# CELE_W03F8.4 (EKC/KEOPS complex subunit TPRKB), Caenorhabditis elegans [O44566]

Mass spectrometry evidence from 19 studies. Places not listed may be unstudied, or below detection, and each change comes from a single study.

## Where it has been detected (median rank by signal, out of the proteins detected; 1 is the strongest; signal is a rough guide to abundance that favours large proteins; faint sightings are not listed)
- dauer larva	no. 1200 of 3100 (1 study)
- whole body	no. 1500 of 5100 (5 studies, 1200 to 2000)
- larva	no. 1500 of 3300 (1 study)
- whole organism	no. 2000 of 4500 (5 studies, 1500 to 2300)
- intestine	no. 1400 of 2100 (1 study)
- gonad	no. 1600 of 2500 (1 study)
- whole animal	no. 2400 of 4700 (4 studies, 1400 to 2800)
- young adult	no. 2700 of 5200 (2 studies, 2100 to 3200)

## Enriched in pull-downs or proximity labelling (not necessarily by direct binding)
- ENDU-2::EGFP pull-down vs control pull-down — anti-GFP immunoprecipitates from Caenorhabditis elegans animals — quantified only in ENDU-2 IP (n=2)